Title: Trypanosoma cruzi Uncharacterized protein (TCDM_13998)

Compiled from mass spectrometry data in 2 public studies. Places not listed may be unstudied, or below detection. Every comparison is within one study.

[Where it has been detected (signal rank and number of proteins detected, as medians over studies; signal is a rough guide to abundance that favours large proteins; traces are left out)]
• cultured cells (Trypanosoma cruzi with Rattus norvegicus) | rank 1200 of 3100 (1 study)
• cultured cells | rank 1800 of 3500 (2 studies, 1800 to 1900)

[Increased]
• metacyclic trypomastigotes vs epimastigotes, in Trypanosoma cruzi Sylvio X10 metacyclic trypomastigotes purified from culture vs Trypanosoma cruzi Sylvio X10 epimastigotes from axenic culture: 1.5x (n=4)
• amastigotes vs epimastigotes, in Trypanosoma cruzi Sylvio X10 amastigotes purified from infected H9-C2 cardiomyocyte cultures vs Trypanosoma cruzi Sylvio X10 epimastigotes from axenic culture: 2.9x (n=4)